5568916 (Puromycin-sensitive aminopeptidase), Aedes aegypti

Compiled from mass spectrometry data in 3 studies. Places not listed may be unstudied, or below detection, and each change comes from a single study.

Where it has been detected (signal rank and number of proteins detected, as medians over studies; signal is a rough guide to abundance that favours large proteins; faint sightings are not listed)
• embryo (Aedes aegypti with Wolbachia pipientis)  rank 180 of 1000 (1 study)
• larva  rank 600 of 860 (1 study)
• Aag-2 cells  rank 820 of 1400 (1 study)
• Aag-2 cells (Aedes aegypti with Chikungunya virus)  rank 800 of 1300 (1 study)
• testis (Aedes aegypti with Wolbachia pipientis)  rank 1400 of 2400 (1 study)

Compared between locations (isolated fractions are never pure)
• Aedes aegypti; early embryo vs testis: 5.6x higher (n=3)